Allergin-1 (Milr1) in Mus musculus

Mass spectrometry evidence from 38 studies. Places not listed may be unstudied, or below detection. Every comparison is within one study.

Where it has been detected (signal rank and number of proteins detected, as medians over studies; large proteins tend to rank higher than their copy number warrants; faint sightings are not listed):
* peritoneal mast cells  no. 1900 of 4700 (1 study)
* muscle stem cells  no. 2300 of 6900 (1 study)
* Hoxb8-derived macrophages  no. 2200 of 5100 (2 studies, 1700 to 2700)
* J774A.1 cells  no. 2700 of 5900 (1 study)
* AML cells  no. 2800 of 5600 (1 study)
* bone marrow inflammatory monocytes  no. 3100 of 6700 (1 study)
* cultured microglia  no. 3400 of 7000 (1 study)
* Hoxb8-derived neutrophils  no. 2500 of 3900 (1 study)
* peritoneal macrophages  no. 3400 of 6800 (1 study)
* IMG microglial cells  no. 3900 of 7700 (2 studies, 3600 to 4100)
* immortalized bone marrow-derived macrophages  no. 3200 of 5100 (1 study)
* primary myoblasts  no. 3500 of 6000 (1 study)
* BV-2 cells  no. 3900 of 7100 (2 studies, 2700 to 5200)
* mast cells  no. 3800 of 6600 (1 study)
* bone marrow-derived macrophages  no. 3700 of 6300 (5 studies, 2100 to 4200)
* Th2 cells  no. 4200 of 7200 (2 studies, 3400 to 4900)
* hematopoietic progenitor cells  no. 4200 of 6600 (1 study)
* spinal cord macrophages  no. 5600 of 8400 (1 study)

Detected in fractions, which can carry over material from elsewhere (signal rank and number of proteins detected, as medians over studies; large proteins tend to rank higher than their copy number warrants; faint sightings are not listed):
* M1 myeloid leukemia cells, cell surface  no. 45 of 800 (1 study)

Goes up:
* splenic CD23+ B cells from mice, purified and stimulated in vitro | TLR9 ligand added vs none, in wild-type B cells stimulated with anti-IgM and anti-CD40 | 6.6-fold (n=4)
* splenic CD23+ B cells from mice, purified and stimulated in vitro | TLR9 ligand added vs none, in Rock1 knockout B cells stimulated with anti-IgM and anti-CD40 | 7.2-fold (n=4)
* FACS-sorted blood progenitor cells from mice | GATA-2 -77 enhancer mutant vs wild type | 2-fold (n=3)
* immortalized mouse macrophages (wild type) | LPS (24 h) vs untreated | 2.3-fold (n=3)
* cultured primary mouse mast cells | IL-4 vs untreated | 2.9-fold (n=4)
* cultured primary mouse mast cells | IgE and IL-4 vs untreated | 3.3-fold (n=4)
* cultured primary mouse mast cells | IgE and IL-33 vs untreated | 3-fold (n=4)
* cultured primary mouse mast cells | IL-4 and IL-33 vs untreated | 4-fold (n=4)
* cultured primary mouse mast cells | IgE, IL-4 and IL-33 vs untreated | 3.2-fold (n=4)
* CD11b-positive microglia isolated from cerebrum of mice | APP NL-G-F knock-in vs wild type, 6 months old | 2-fold (n=3)
* CD11b-positive microglia isolated from cerebrum of mice | APP NL-G-F knock-in vs wild type, 12 months old | 2-fold (n=3)
* RAW264.7-Dox-Cas9 mouse macrophage cells with Cas9 induced by doxycycline | LPS vs untreated, in ROSA control knockout cells | 1.6-fold (n=3)
* back skin of adult mice | imiquimod with vehicle gel vs vehicle gel only | quantified only in IMQ + vehicle (n=6)
* in vitro-expanded IL-17-producing γδ T cells from mouse lymph nodes | IL-1β and IL-23 (psoriatic) vs IL-7 alone (homeostatic) | 2.1-fold (n=12)

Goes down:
* splenic follicular B cells from mice, sorted and activated in culture with anti-IgM and IL-4 for 24 h | Myc knockout vs control | quantified only in Control (n=3)
* membrane fraction of bone marrow cells from INR leukemic mice co-cultured with bone marrow endothelial cells | Compound 27 Elovl1 inhibitor (7 days) vs vehicle | 1.6-fold (n=3)
* primary myoblasts isolated from mouse gastrocnemius muscle and expanded in culture | ERK inhibitor (24 h) vs DMSO | quantified only in DMSO control (n=3)
* mouse RAW264.7 macrophage cell line | IL-4 (48 h) vs untreated | 2.4-fold (n=3, technical repeats)

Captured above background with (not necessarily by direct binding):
* anti-HA lysosome immunoprecipitates from mouse Neuro-2a neuroblastoma cells | TMEM192-3xHA anti-HA LysoIP vs untagged background, cells expressing human APOE4 | 330-fold (n=3)

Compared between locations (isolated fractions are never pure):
* Mus musculus | sorted mast cells vs total peritoneal exudate cells | 17-fold higher (n=6)
* Mus musculus T-cell blasts | TIS vs parental cell lysate | quantified only in CD4 TIS (n=3)
* Mus musculus T-cell blasts | exosomes vs parental cell lysate | quantified only in CD8 exosomes (n=3)